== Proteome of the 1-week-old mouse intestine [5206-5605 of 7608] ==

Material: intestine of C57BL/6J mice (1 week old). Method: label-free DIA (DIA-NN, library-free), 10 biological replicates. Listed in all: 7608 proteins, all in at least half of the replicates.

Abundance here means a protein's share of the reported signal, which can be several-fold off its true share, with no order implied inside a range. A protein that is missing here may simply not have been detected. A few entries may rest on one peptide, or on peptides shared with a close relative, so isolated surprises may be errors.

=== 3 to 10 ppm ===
{"Gene": "4932415D10Rik", "Name": "RIKEN cDNA 4932415D10 gene"}
{"Gene": "Aacs", "Name": "Acetoacetyl-CoA synthetase"}
{"Gene": "Abcg5", "Name": "ATP-binding cassette sub-family G member 5"}
{"Gene": "Abcg8", "Name": "ATP-binding cassette sub-family G member 8"}
{"Gene": "Abi3", "Name": "ABI gene family member 3"}
{"Gene": "Abitram", "Name": "Protein Abitram"}
{"Gene": "Acaa1b", "Name": "3-ketoacyl-CoA thiolase B, peroxisomal"}
{"Gene": "Adamtsl4", "Name": "ADAMTS-like protein 4"}
{"Gene": "Adissp", "Name": "Adipose-secreted signaling protein"}
{"Gene": "Agps", "Name": "Alkyldihydroxyacetonephosphate synthase, peroxisomal"}
{"Gene": "Akap10", "Name": "A-kinase anchor protein 10, mitochondrial"}
{"Gene": "Akap11", "Name": "A kinase (PRKA) anchor protein 11"}
{"Gene": "Akap5", "Name": "A-kinase anchor protein 5"}
{"Gene": "Amph", "Name": "Amphiphysin"}
{"Gene": "Ankrd13a", "Name": "Ankyrin repeat domain-containing protein 13A"}
{"Gene": "Ankrd28", "Name": "Serine/threonine-protein phosphatase 6 regulatory ankyrin repeat subunit A"}
{"Gene": "Ankrd40", "Name": "Ankyrin repeat domain-containing protein 40"}
{"Gene": "Ankrd49", "Name": "Ankyrin repeat domain-containing protein 49"}
{"Gene": "Ano10", "Name": "Anoctamin-10"}
{"Gene": "Ano6", "Name": "Anoctamin-6"}
{"Gene": "Aplf", "Name": "Aprataxin and PNK-like factor"}
{"Gene": "Apobr", "Name": "Apolipoprotein B receptor"}
{"Gene": "Apod", "Name": "Apolipoprotein D"}
{"Gene": "Apol9a", "Name": "Apol9a protein"}
{"Gene": "Appl2", "Name": "DCC-interacting protein 13-beta"}
{"Gene": "Armc10", "Name": "Armadillo repeat-containing protein 10"}
{"Gene": "Atf2", "Name": "Cyclic AMP-dependent transcription factor ATF-2"}
{"Gene": "Atg7", "Name": "Ubiquitin-like modifier-activating enzyme ATG7"}
{"Gene": "Atp8a1", "Name": "Phospholipid-transporting ATPase IA"}
{"Gene": "AW551984", "Name": "Expressed sequence AW551984"}
{"Gene": "Axl", "Name": "Tyrosine-protein kinase receptor UFO"}
{"Gene": "B1ARW8", "Name": "Uncharacterized protein C1orf122 homolog"}
{"Gene": "Babam2", "Name": "BRISC and BRCA1-A complex member 2"}
{"Gene": "Bcl9", "Name": "B-cell CLL/lymphoma 9 protein"}
{"Gene": "Bicral", "Name": "BRD4-interacting chromatin-remodeling complex-associated protein-like"}
{"Gene": "Bnip3l", "Name": "BCL2/adenovirus E1B 19 kDa protein-interacting protein 3-like"}
{"Gene": "Bptf", "Name": "Bromodomain PHD finger transcription factor"}
{"Gene": "Brat1", "Name": "Integrator complex assembly factor BRAT1"}
{"Gene": "Calcoco1", "Name": "Calcium-binding and coiled-coil domain-containing protein 1"}
{"Gene": "Ccdc126", "Name": "Coiled-coil domain-containing protein 126"}
{"Gene": "Cd14", "Name": "Monocyte differentiation antigen CD14"}
{"Gene": "Cd276", "Name": "CD276 antigen"}
{"Gene": "Cd55", "Name": "Complement decay-accelerating factor, GPI-anchored"}
{"Gene": "Cdc23", "Name": "Cell division cycle protein 23 homolog"}
{"Gene": "Cdc40", "Name": "Pre-mRNA-processing factor 17"}
{"Gene": "Cdc42bpg", "Name": "Serine/threonine-protein kinase MRCK gamma"}
{"Gene": "Cdk6", "Name": "Cyclin-dependent kinase 6"}
{"Gene": "Cers6", "Name": "Ceramide synthase 6"}
{"Gene": "Cfd", "Name": "Complement factor D"}
{"Gene": "Cfh", "Name": "Complement factor H"}
{"Gene": "Chmp7", "Name": "Charged multivesicular body protein 7"}
{"Gene": "Cir1", "Name": "Corepressor interacting with RBPJ 1"}
{"Gene": "Cmc4", "Name": "Cx9C motif-containing protein 4"}
{"Gene": "Cnksr1", "Name": "Connector enhancer of kinase suppressor of Ras 1"}
{"Gene": "Cnnm3", "Name": "Metal transporter CNNM3"}
{"Gene": "Cnnm4", "Name": "Metal transporter CNNM4"}
{"Gene": "Cog4", "Name": "Conserved oligomeric Golgi complex subunit 4"}
{"Gene": "Coq3", "Name": "Ubiquinone biosynthesis O-methyltransferase, mitochondrial"}
{"Gene": "Cox16", "Name": "Cytochrome c oxidase assembly protein COX16 homolog, mitochondrial"}
{"Gene": "Cpn2", "Name": "Carboxypeptidase N subunit 2"}
{"Gene": "Cpsf2", "Name": "Cleavage and polyadenylation specificity factor subunit 2"}
{"Gene": "Crnkl1", "Name": "Crooked neck-like protein 1"}
{"Gene": "Csnk1g3", "Name": "Casein kinase I isoform gamma-3"}
{"Gene": "Cst6", "Name": "Cystatin E/M"}
{"Gene": "Ctdspl2", "Name": "CTD small phosphatase-like protein 2"}
{"Gene": "Ctps2", "Name": "CTP synthase 2"}
{"Gene": "Cul4b", "Name": "Cullin-4B"}
{"Gene": "Custos", "Name": "Protein CUSTOS"}
{"Gene": "Cybrd1", "Name": "Plasma membrane ascorbate-dependent reductase CYBRD1"}
{"Gene": "Cyria", "Name": "CYFIP-related Rac1 interactor A"}
{"Gene": "Daxx", "Name": "Death domain-associated protein 6"}
{"Gene": "Dcaf7", "Name": "DDB1- and CUL4-associated factor 7"}
{"Gene": "Dctn5", "Name": "Dynactin subunit 5"}
{"Gene": "Ddi1", "Name": "Protein DDI1 homolog 1"}
{"Gene": "Desi1", "Name": "Desumoylating isopeptidase 1"}
{"Gene": "Dglucy", "Name": "D-glutamate cyclase, mitochondrial"}
{"Gene": "Dhcr7", "Name": "7-dehydrocholesterol reductase"}
{"Gene": "Dhx36", "Name": "ATP-dependent DNA/RNA helicase DHX36"}
{"Gene": "Diaph2", "Name": "Protein diaphanous homolog 2"}
{"Gene": "Diaph3", "Name": "Protein diaphanous homolog 3"}
{"Gene": "Dnlz", "Name": "DNL-type zinc finger protein"}
{"Gene": "Dpp9", "Name": "Dipeptidyl peptidase 9"}
{"Gene": "Dsn1", "Name": "Kinetochore-associated protein DSN1 homolog"}
{"Gene": "Dus3l", "Name": "tRNA-dihydrouridine(47) synthase [NAD(P)(+)]-like"}
{"Gene": "Eef1akmt1", "Name": "EEF1A lysine methyltransferase 1"}
{"Gene": "Eepd1", "Name": "Endonuclease/exonuclease/phosphatase family domain-containing protein 1"}
{"Gene": "Efcab14", "Name": "EF-hand calcium-binding domain-containing protein 14"}
{"Gene": "Efemp2", "Name": "EGF-containing fibulin-like extracellular matrix protein 2"}
{"Gene": "Ehbp1", "Name": "EH domain-binding protein 1"}
{"Gene": "Eif2ak1", "Name": "Eukaryotic translation initiation factor 2-alpha kinase 1"}
{"Gene": "Eif2b3", "Name": "Eukaryotic translation initiation factor 2B, subunit 3"}
{"Gene": "Elf1", "Name": "ETS-related transcription factor Elf-1"}
{"Gene": "Ell", "Name": "RNA polymerase II elongation factor ELL"}
{"Gene": "Elp2", "Name": "Elongator complex protein 2"}
{"Gene": "Elp3", "Name": "Elongator complex protein 3"}
{"Gene": "Emc3", "Name": "ER membrane protein complex subunit 3"}
{"Gene": "Eml3", "Name": "Echinoderm microtubule-associated protein-like 3"}
{"Gene": "Ephb2", "Name": "Ephrin type-B receptor 2"}
{"Gene": "Ero1b", "Name": "ERO1-like protein beta"}
{"Gene": "Exosc4", "Name": "Exosome complex component RRP41"}
{"Gene": "Farp2", "Name": "FERM, ARHGEF and pleckstrin domain-containing protein 2"}
{"Gene": "Fdxr", "Name": "NADPH:adrenodoxin oxidoreductase, mitochondrial"}
{"Gene": "Fermt3", "Name": "Fermitin family homolog 3"}
{"Gene": "Fgf1", "Name": "Fibroblast growth factor 1"}
{"Gene": "Fgfr2", "Name": "Fibroblast growth factor receptor 2"}
{"Gene": "Fhip1b", "Name": "FHF complex subunit HOOK-interacting protein 1B"}
{"Gene": "Fhip2a", "Name": "FHF complex subunit HOOK interacting protein 2A"}
{"Gene": "Fiz1", "Name": "Flt3-interacting zinc finger protein 1"}
{"Gene": "Fkbp14", "Name": "Peptidyl-prolyl cis-trans isomerase FKBP14"}
{"Gene": "Foxp1", "Name": "Forkhead box protein P1"}
{"Gene": "Frk", "Name": "Tyrosine-protein kinase FRK"}
{"Gene": "Frmd8", "Name": "FERM domain-containing protein 8"}
{"Gene": "Fxr2", "Name": "RNA-binding protein FXR2"}
{"Gene": "Galnt17", "Name": "Polypeptide N-acetylgalactosaminyltransferase 17"}
{"Gene": "Gata4", "Name": "Transcription factor GATA-4"}
{"Gene": "Gbp9", "Name": "Guanylate-binding protein 9"}
{"Gene": "Gdpd1", "Name": "Lysophospholipase D GDPD1"}
{"Gene": "Gfra1", "Name": "GDNF family receptor alpha-1"}
{"Gene": "Ggact", "Name": "Gamma-glutamylaminecyclotransferase"}
{"Gene": "Gldn", "Name": "Gliomedin"}
{"Gene": "Golt1b", "Name": "Vesicle transport protein GOT1B"}
{"Gene": "Gpc3", "Name": "Glypican-3"}
{"Gene": "Grb7", "Name": "Growth factor receptor-bound protein 7"}
{"Gene": "Grp", "Name": "Gastrin-releasing peptide"}
{"Gene": "Grpel2", "Name": "GrpE protein homolog 2, mitochondrial"}
{"Gene": "Gtpbp4", "Name": "GTP-binding protein 4"}
{"Gene": "H2-Oa", "Name": "H2-O alpha"}
{"Gene": "Hars2", "Name": "Histidine--tRNA ligase, mitochondrial"}
{"Gene": "Hdac4", "Name": "Histone deacetylase 4"}
{"Gene": "Hikeshi", "Name": "Protein Hikeshi"}
{"Gene": "Hk2", "Name": "Hexokinase-2"}
{"Gene": "Hmcn1", "Name": "Hemicentin-1"}
{"Gene": "Hpf1", "Name": "Histone PARylation factor 1"}
{"Gene": "Htatip2", "Name": "Protein HTATIP2"}
{"Gene": "Htra2", "Name": "Serine protease HTRA2, mitochondrial"}
{"Gene": "Iap", "Name": "IgE-binding protein"}
{"Gene": "Idua", "Name": "Alpha-L-iduronidase"}
{"Gene": "Ifi211", "Name": "Interferon-activable protein 211"}
{"Gene": "Ift80", "Name": "Intraflagellar transport protein 80 homolog"}
{"Gene": "Igf1r", "Name": "Insulin-like growth factor 1 receptor"}
{"Gene": "Ighg3", "Name": "Immunoglobulin heavy constant gamma 3"}
{"Gene": "Igkv6-13", "Name": "Immunoglobulin kappa variable 6-13"}
{"Gene": "Iigp1", "Name": "Interferon-inducible GTPase 1"}
{"Gene": "Ikbkb", "Name": "Inhibitor of nuclear factor kappa-B kinase subunit beta"}
{"Gene": "Il1rn", "Name": "Interleukin-1 receptor antagonist protein"}
{"Gene": "Impdh1", "Name": "Inosine-5'-monophosphate dehydrogenase 1"}
{"Gene": "Ino80c", "Name": "INO80 complex subunit C"}
{"Gene": "IntS13", "Name": "Integrator complex subunit 13"}
{"Gene": "Ints5", "Name": "Integrator complex subunit 5"}
{"Gene": "Iqsec1", "Name": "IQ motif and SEC7 domain-containing protein 1"}
{"Gene": "Isca1", "Name": "Iron-sulfur cluster assembly 1 homolog, mitochondrial"}
{"Gene": "Itga4", "Name": "Integrin alpha-4"}
{"Gene": "Itpkb", "Name": "Kinase"}
{"Gene": "Ivns1abp", "Name": "Influenza virus NS1A-binding protein homolog"}
{"Gene": "Kank1", "Name": "KN motif and ankyrin repeat domains 1"}
{"Gene": "Katna1", "Name": "Katanin p60 ATPase-containing subunit A1"}
{"Gene": "Kbtbd11", "Name": "Kelch repeat and BTB domain-containing protein 11"}
{"Gene": "Kdsr", "Name": "3-ketodihydrosphingosine reductase"}
{"Gene": "Keap1", "Name": "Kelch-like ECH-associated protein 1"}
{"Gene": "Kif11", "Name": "Kinesin-like protein KIF11"}
{"Gene": "Kif14", "Name": "Kinesin-like protein KIF14"}
{"Gene": "Kif1c", "Name": "Kinesin-like protein KIF1C"}
{"Gene": "Kif4", "Name": "Chromosome-associated kinesin KIF4"}
{"Gene": "Kirrel1", "Name": "Kin of IRRE-like protein 1"}
{"Gene": "Kri1", "Name": "Protein KRI1 homolog"}
{"Gene": "Krt15", "Name": "Keratin, type I cytoskeletal 15"}
{"Gene": "Lage3", "Name": "EKC/KEOPS complex subunit Lage3"}
{"Gene": "Lalba", "Name": "Alpha-lactalbumin"}
{"Gene": "Lama1", "Name": "Laminin subunit alpha-1"}
{"Gene": "Lars2", "Name": "Probable leucine--tRNA ligase, mitochondrial"}
{"Gene": "Ldah", "Name": "Lipid droplet-associated hydrolase"}
{"Gene": "Lig3", "Name": "DNA ligase 3"}
{"Gene": "Lmbrd1", "Name": "Lysosomal cobalamin transport escort protein LMBD1"}
{"Gene": "Lmf2", "Name": "Lipase maturation factor 2"}
{"Gene": "Lmtk2", "Name": "Serine/threonine-protein kinase LMTK2"}
{"Gene": "Lrrn4cl", "Name": "LRRN4 C-terminal-like protein"}
{"Gene": "Lysmd1", "Name": "LysM and putative peptidoglycan-binding domain-containing protein 1"}
{"Gene": "Maco1", "Name": "Macoilin"}
{"Gene": "Mad2l1", "Name": "Mitotic spindle assembly checkpoint protein MAD2A"}
{"Gene": "Manbal", "Name": "Protein MANBAL"}
{"Gene": "Mbl1", "Name": "Mannose-binding protein A"}
{"Gene": "Mcf2", "Name": "Mcf.2-transforming sequence"}
{"Gene": "Mcmbp", "Name": "Mini-chromosome maintenance complex-binding protein"}
{"Gene": "Mdk", "Name": "Midkine"}
{"Gene": "Med1", "Name": "Mediator of RNA polymerase II transcription subunit 1"}
{"Gene": "Mepce", "Name": "7SK snRNA methylphosphate capping enzyme"}
{"Gene": "Mest", "Name": "Mesoderm-specific transcript protein"}
{"Gene": "Mettl16", "Name": "RNA N(6)-adenosine-methyltransferase METTL16"}
{"Gene": "Mfn1", "Name": "Mitofusin-1"}
{"Gene": "Micall1", "Name": "MICAL-like protein 1"}
{"Gene": "Micu1", "Name": "Calcium uptake protein 1, mitochondrial"}
{"Gene": "Mink1", "Name": "Misshapen-like kinase 1"}
{"Gene": "Mipep", "Name": "Mitochondrial intermediate peptidase"}
{"Gene": "Mlx", "Name": "Max-like protein X"}
{"Gene": "Mmp14", "Name": "Matrix metalloproteinase-14"}
{"Gene": "Mocs2", "Name": "Molybdopterin synthase catalytic subunit"}
{"Gene": "Mptx2", "Name": "Pentaxin"}
{"Gene": "Mreg", "Name": "Melanoregulin"}
{"Gene": "Mrpl22", "Name": "Large ribosomal subunit protein uL22m"}
{"Gene": "Msr1", "Name": "Macrophage scavenger receptor types I and II"}
{"Gene": "mt-Nd2", "Name": "NADH-ubiquinone oxidoreductase chain 2"}
{"Gene": "Mtmr12", "Name": "Myotubularin-related protein 12"}
{"Gene": "Mtss1", "Name": "Protein MTSS 1"}
{"Gene": "Mtss2", "Name": "Protein MTSS 2"}
{"Gene": "Muc4", "Name": "Mucin-4"}
{"Gene": "Myo1f", "Name": "Unconventional myosin-If"}
{"Gene": "Naa20", "Name": "N-alpha-acetyltransferase 20"}
{"Gene": "Naa50", "Name": "N-alpha-acetyltransferase 50"}
{"Gene": "Naalad2", "Name": "N-acetylated-alpha-linked acidic dipeptidase 2"}
{"Gene": "Nat10", "Name": "RNA cytidine acetyltransferase"}
{"Gene": "Natd1", "Name": "Protein NATD1"}
{"Gene": "Nbn", "Name": "Nibrin"}
{"Gene": "Ncapd2", "Name": "Condensin complex subunit 1"}
{"Gene": "Nceh1", "Name": "Neutral cholesterol ester hydrolase 1"}
{"Gene": "Ncf2", "Name": "Neutrophil cytosol factor 2"}
{"Gene": "Ncoa1", "Name": "Nuclear receptor coactivator 1"}
{"Gene": "Ndufaf1", "Name": "Complex I intermediate-associated protein 30, mitochondrial"}
{"Gene": "Ndufaf3", "Name": "NADH dehydrogenase [ubiquinone] 1 alpha subcomplex assembly factor 3"}
{"Gene": "Ndufaf8", "Name": "NADH dehydrogenase [ubiquinone] 1 alpha subcomplex assembly factor 8"}
{"Gene": "Nek7", "Name": "Serine/threonine-protein kinase Nek7"}
{"Gene": "Nfkbia", "Name": "NF-kappa-B inhibitor alpha"}
{"Gene": "Nfkbib", "Name": "NF-kappa-B inhibitor beta"}
{"Gene": "Ngrn", "Name": "Neugrin"}
{"Gene": "Nhsl2", "Name": "NHS-like protein 2"}
{"Gene": "Nkiras2", "Name": "NF-kappa-B inhibitor-interacting Ras-like protein 2"}
{"Gene": "Nln", "Name": "Neurolysin, mitochondrial"}
{"Gene": "Nol8", "Name": "Nucleolar protein 8"}
{"Gene": "Nop2", "Name": "28S rRNA (cytosine-C(5))-methyltransferase"}
{"Gene": "Nop53", "Name": "Ribosome biogenesis protein NOP53"}
{"Gene": "Npnt", "Name": "Nephronectin"}
{"Gene": "Nsmce1", "Name": "Non-structural maintenance of chromosomes element 1 homolog"}
{"Gene": "Nudt8", "Name": "Mitochondrial coenzyme A diphosphatase NUDT8"}
{"Gene": "Nup133", "Name": "Nuclear pore complex protein Nup133"}
{"Gene": "Nup160", "Name": "Nuclear pore complex protein Nup160"}
{"Gene": "Nup88", "Name": "Nuclear pore complex protein Nup88"}
{"Gene": "Oxr1", "Name": "Oxidation resistance protein 1"}
{"Gene": "Pabir1", "Name": "P2R1A-PPP2R2A-interacting phosphatase regulator 1"}
{"Gene": "Pag1", "Name": "Phosphoprotein associated with glycosphingolipid-enriched microdomains 1"}
{"Gene": "Pan3", "Name": "PAN2-PAN3 deadenylation complex subunit Pan3"}
{"Gene": "Paxbp1", "Name": "PAX3- and PAX7-binding protein 1"}
{"Gene": "Pcbp3", "Name": "Poly(rC)-binding protein 3"}
{"Gene": "Pccb", "Name": "Propionyl-CoA carboxylase beta chain, mitochondrial"}
{"Gene": "Pcdhgc3", "Name": "Protocadherin gamma C3"}
{"Gene": "Pcmtd2", "Name": "Protein-L-isoaspartate O-methyltransferase domain-containing protein 2"}
{"Gene": "Pde4d", "Name": "3',5'-cyclic-AMP phosphodiesterase 4D"}
{"Gene": "Pdk1", "Name": "[Pyruvate dehydrogenase (acetyl-transferring)] kinase isozyme 1, mitochondrial"}
{"Gene": "Pdpk1", "Name": "3-phosphoinositide-dependent protein kinase 1"}
{"Gene": "Pex3", "Name": "Peroxisomal biogenesis factor 3"}
{"Gene": "Phrf1", "Name": "PHD and RING finger domain-containing protein 1"}
{"Gene": "Pi4ka", "Name": "Phosphatidylinositol 4-kinase alpha"}
{"Gene": "Pithd1", "Name": "PITH domain-containing protein 1"}
{"Gene": "Pja1", "Name": "E3 ubiquitin-protein ligase Praja-1"}
{"Gene": "Pkig", "Name": "cAMP-dependent protein kinase inhibitor gamma"}
{"Gene": "Pla2g12a", "Name": "Group XIIA secretory phospholipase A2"}
{"Gene": "Plcg2", "Name": "1-phosphatidylinositol 4,5-bisphosphate phosphodiesterase gamma-2"}
{"Gene": "Plod1", "Name": "Procollagen-lysine,2-oxoglutarate 5-dioxygenase 1"}
{"Gene": "Plod3", "Name": "Multifunctional procollagen lysine hydroxylase and glycosyltransferase LH3"}
{"Gene": "Plxna2", "Name": "Plexin-A2"}
{"Gene": "Pmf1", "Name": "Polyamine-modulated factor 1"}
{"Gene": "Pnliprp2", "Name": "Pancreatic lipase-related protein 2"}
{"Gene": "Pold1", "Name": "DNA polymerase delta catalytic subunit"}
{"Gene": "Polr2l", "Name": "DNA-directed RNA polymerases I, II, and III subunit RPABC5"}
{"Gene": "Ppan", "Name": "Suppressor of SWI4 1 homolog"}
{"Gene": "Ppfibp2", "Name": "Liprin-beta-2"}
{"Gene": "Ppil2", "Name": "RING-type E3 ubiquitin-protein ligase PPIL2"}
{"Gene": "Prdm16", "Name": "Histone-lysine N-methyltransferase PRDM16"}
{"Gene": "Prkaca", "Name": "cAMP-dependent protein kinase catalytic subunit alpha"}
{"Gene": "Prom1", "Name": "Prominin-1"}
{"Gene": "Prpf39", "Name": "Pre-mRNA-processing factor 39"}
{"Gene": "Ptprh", "Name": "Receptor-type tyrosine-protein phosphatase H"}
{"Gene": "Ptprm", "Name": "Receptor-type tyrosine-protein phosphatase mu"}
{"Gene": "Pus1", "Name": "Pseudouridylate synthase 1 homolog"}
{"Gene": "Pygo2", "Name": "Pygopus 2"}
{"Gene": "Q3TQI7", "Name": "Splicing factor C9orf78 homolog"}
{"Gene": "Q9CWB7", "Name": "Glutaredoxin-like protein C5orf63 homolog"}
{"Gene": "R3hcc1l", "Name": "Coiled-coil domain-containing protein R3HCC1L"}
{"Gene": "Rab19", "Name": "Ras-related protein Rab-19"}
{"Gene": "Rab31", "Name": "Ras-related protein Rab-31"}
{"Gene": "Rab33b", "Name": "Ras-related protein Rab-33B"}
{"Gene": "Rab3ip", "Name": "Rab-3A-interacting protein"}
{"Gene": "Rap2b", "Name": "Ras-related protein Rap-2b"}
{"Gene": "Rars2", "Name": "Probable arginine--tRNA ligase, mitochondrial"}
{"Gene": "Rasa1", "Name": "RAS p21 protein activator 1"}
{"Gene": "Rasef", "Name": "Ras and EF-hand domain-containing protein homolog"}
{"Gene": "Rela", "Name": "Transcription factor p65"}
{"Gene": "Retn", "Name": "Resistin"}
{"Gene": "Retnlg", "Name": "Resistin-like gamma"}
{"Gene": "Rex1bd", "Name": "Required for excision 1-B domain-containing protein"}
{"Gene": "Ric8a", "Name": "Chaperone Ric-8A"}
{"Gene": "Rnase2", "Name": "Non-secretory ribonuclease"}
{"Gene": "Rnaseh2b", "Name": "Ribonuclease H2 subunit B"}
{"Gene": "Rnf11", "Name": "RING finger protein 11"}
{"Gene": "Rnf141", "Name": "RING finger protein 141"}
{"Gene": "Rps6ka4", "Name": "Ribosomal protein S6 kinase alpha-4"}
{"Gene": "Rrp9", "Name": "U3 small nucleolar RNA-interacting protein 2"}
{"Gene": "Saa1", "Name": "Serum amyloid A-1 protein"}
{"Gene": "Samd9l", "Name": "Sterile alpha motif domain-containing protein 9-like"}
{"Gene": "Sap30", "Name": "Histone deacetylase complex subunit SAP30"}
{"Gene": "Sat2", "Name": "Thialysine N-epsilon-acetyltransferase"}
{"Gene": "Scfd2", "Name": "Sec1 family domain-containing protein 2"}
{"Gene": "Sct", "Name": "Secretin"}
{"Gene": "Sde2", "Name": "Splicing regulator SDE2"}
{"Gene": "Sel1l", "Name": "Protein sel-1 homolog 1"}
{"Gene": "Septin6", "Name": "Septin-6"}
{"Gene": "Serpinb3b", "Name": "Serine (or cysteine) peptidase inhibitor, clade B (ovalbumin), member 3B"}
{"Gene": "Serpinb6d", "Name": "OTTMUSG00000000712 protein"}
{"Gene": "Sestd1", "Name": "SEC14 domain and spectrin repeat-containing protein 1"}
{"Gene": "Sgcb", "Name": "Beta-sarcoglycan"}
{"Gene": "Sgcd", "Name": "Delta-sarcoglycan"}
{"Gene": "Sh2d4a", "Name": "SH2 domain-containing protein 4A"}
{"Gene": "Sh3yl1", "Name": "SH3 domain-containing YSC84-like protein 1"}
{"Gene": "Shfl", "Name": "Shiftless antiviral inhibitor of ribosomal frameshifting protein homolog"}
{"Gene": "Siglec1", "Name": "Sialoadhesin"}
{"Gene": "Sik3", "Name": "Serine/threonine-protein kinase SIK3"}
{"Gene": "Slc12a4", "Name": "Solute carrier family 12 member 4"}
{"Gene": "Slc25a51", "Name": "Mitochondrial nicotinamide adenine dinucleotide transporter SLC25A51"}
{"Gene": "Slc27a1", "Name": "Long-chain fatty acid transport protein 1"}
{"Gene": "Slc30a7", "Name": "Zinc transporter 7"}
{"Gene": "Slc35c1", "Name": "GDP-fucose transporter 1"}
{"Gene": "Slc5a9", "Name": "Sodium/glucose cotransporter 4"}
{"Gene": "Slx9", "Name": "Ribosome biogenesis protein SLX9 homolog"}
{"Gene": "Smg8", "Name": "Nonsense-mediated mRNA decay factor SMG8"}
{"Gene": "Smim26", "Name": "Gene model 561, (NCBI)"}
{"Gene": "Smug1", "Name": "Single-strand selective monofunctional uracil DNA glycosylase"}
{"Gene": "Sowahc", "Name": "Ankyrin repeat domain-containing protein SOWAHC"}
{"Gene": "Spin1", "Name": "Spindlin-1"}
{"Gene": "Spryd7", "Name": "SPRY domain-containing protein 7"}
{"Gene": "Ssh3", "Name": "Protein phosphatase Slingshot homolog 3"}
{"Gene": "Ssx2ip", "Name": "Afadin- and alpha-actinin-binding protein"}
{"Gene": "Stag1", "Name": "Cohesin subunit SA-1"}
{"Gene": "Stambpl1", "Name": "AMSH-like protease"}
{"Gene": "Stap2", "Name": "Signal-transducing adaptor protein 2"}
{"Gene": "Stn1", "Name": "CST complex subunit STN1"}
{"Gene": "Ston1", "Name": "Stonin-1"}
{"Gene": "Sun1", "Name": "SUN domain-containing protein 1"}
{"Gene": "Suox", "Name": "Sulfite oxidase, mitochondrial"}
{"Gene": "Supt7l", "Name": "STAGA complex 65 subunit gamma"}
{"Gene": "Tax1bp1", "Name": "Tax1-binding protein 1 homolog"}
{"Gene": "Tbc1d10a", "Name": "TBC1 domain family member 10A"}
{"Gene": "Tbc1d17", "Name": "TBC1 domain family member 17"}
{"Gene": "Tbrg4", "Name": "FAST kinase domain-containing protein 4"}
{"Gene": "Tcea3", "Name": "Transcription elongation factor A protein 3"}
{"Gene": "Tcp11l2", "Name": "T-complex protein 11-like protein 2"}
{"Gene": "Tex2", "Name": "Testis-expressed protein 2"}
{"Gene": "Tfb1m", "Name": "Dimethyladenosine transferase 1, mitochondrial"}
{"Gene": "Thoc5", "Name": "THO complex subunit 5 homolog"}
{"Gene": "Tifa", "Name": "TRAF-interacting protein with FHA domain-containing protein A"}
{"Gene": "Timm23", "Name": "Mitochondrial import inner membrane translocase subunit Tim23"}
{"Gene": "Tm9sf1", "Name": "Transmembrane 9 superfamily member 1"}
{"Gene": "Tmem176a", "Name": "Transmembrane protein 176A"}
{"Gene": "Tmem243", "Name": "Transmembrane protein 243, mitochondrial"}
{"Gene": "Tmtc3", "Name": "Protein O-mannosyl-transferase TMTC3"}
{"Gene": "Tnik", "Name": "Traf2 and NCK-interacting protein kinase"}
{"Gene": "Tns2", "Name": "Tensin-2"}
{"Gene": "Tom1l1", "Name": "TOM1-like protein 1"}
{"Gene": "Tpd52l1", "Name": "Tumor protein D53"}
{"Gene": "Trappc6a", "Name": "Trafficking protein particle complex subunit 6A"}
{"Gene": "Trappc6b", "Name": "Trafficking protein particle complex subunit 6B"}
{"Gene": "Trim16", "Name": "Tripartite motif-containing protein 16"}
{"Gene": "Trim33", "Name": "E3 ubiquitin-protein ligase TRIM33"}
{"Gene": "Trmt10c", "Name": "tRNA methyltransferase 10 homolog C"}
{"Gene": "Trmt1l", "Name": "tRNA (guanine(27)-N(2))-dimethyltransferase"}
{"Gene": "Trrap", "Name": "Transformation/transcription domain-associated protein"}
{"Gene": "Ttc33", "Name": "Tetratricopeptide repeat protein 33"}
{"Gene": "Uba7", "Name": "Ubiquitin-like modifier-activating enzyme 7"}
{"Gene": "Ube2j1", "Name": "Ubiquitin-conjugating enzyme E2 J1"}
{"Gene": "Ube2o", "Name": "(E3-independent) E2 ubiquitin-conjugating enzyme UBE2O"}
{"Gene": "Ube3c", "Name": "Ubiquitin-protein ligase E3C"}
{"Gene": "Ube4b", "Name": "Ubiquitin conjugation factor E4 B"}
{"Gene": "Ubl3", "Name": "Ubiquitin-like protein 3"}
{"Gene": "Unc45a", "Name": "Protein unc-45 homolog A"}
{"Gene": "Usp24", "Name": "Ubiquitin carboxyl-terminal hydrolase 24"}
{"Gene": "Usp25", "Name": "Ubiquitin carboxyl-terminal hydrolase 25"}
{"Gene": "Utp14a", "Name": "U3 small nucleolar RNA-associated protein 14 homolog A"}
{"Gene": "Uvrag", "Name": "UV radiation resistance-associated protein"}
{"Gene": "Vac14", "Name": "Protein VAC14 homolog"}
{"Gene": "Vamp7", "Name": "Vesicle-associated membrane protein 7"}
{"Gene": "Vcam1", "Name": "Vascular cell adhesion protein 1"}
{"Gene": "Vipas39", "Name": "Spermatogenesis-defective protein 39 homolog"}
{"Gene": "Vps33a", "Name": "Vacuolar protein sorting-associated protein 33A"}
{"Gene": "Vps33b", "Name": "Vacuolar protein sorting-associated protein 33B"}
{"Gene": "Vps35l", "Name": "VPS35 endosomal protein-sorting factor-like"}
{"Gene": "Vps37a", "Name": "Vacuolar protein sorting-associated protein 37A"}
{"Gene": "Vps45", "Name": "Vacuolar protein sorting-associated protein 45"}
{"Gene": "Vps53", "Name": "Vacuolar protein sorting-associated protein 53 homolog"}
{"Gene": "Vwa1", "Name": "von Willebrand factor A domain-containing protein 1"}
{"Gene": "Washc4", "Name": "WASH complex subunit 4"}
{"Gene": "Washc5", "Name": "WASH complex subunit 5"}
{"Gene": "Wdr11", "Name": "WD repeat-containing protein 11"}
{"Gene": "Wdr48", "Name": "WD repeat-containing protein 48"}
{"Gene": "Wls", "Name": "Protein wntless homolog"}
{"Gene": "Wwc2", "Name": "Protein WWC2"}
{"Gene": "Xpo4", "Name": "Exportin-4"}
{"Gene": "Xrcc6", "Name": "X-ray repair cross-complementing protein 6"}
{"Gene": "Zc3h7b", "Name": "Zinc finger CCCH type-containing 7B"}
{"Gene": "Zfp36l1", "Name": "mRNA decay activator protein ZFP36L1"}
{"Gene": "Zgpat", "Name": "Zinc finger CCCH-type with G patch domain-containing protein"}
{"Gene": "Zmynd11", "Name": "Zinc finger MYND domain-containing protein 11"}
{"Gene": "Znf148", "Name": "Zinc finger protein 148"}
{"Gene": "Znf428", "Name": "Zinc finger protein 428"}